== PTMA Prothymosin alpha, Equus caballus ==

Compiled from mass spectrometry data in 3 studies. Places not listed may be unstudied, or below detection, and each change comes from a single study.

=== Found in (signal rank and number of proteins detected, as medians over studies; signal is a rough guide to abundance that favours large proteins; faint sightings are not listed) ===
- superficial digital flexor tendon; #480 of 4600 (1 study)
- common digital extensor tendon; #570 of 3800 (1 study)
- deep digital flexor tendon; #580 of 3900 (1 study)
- articular cartilage; #1800 of 3000 (1 study)
- right atrium; #3300 of 4800 (1 study)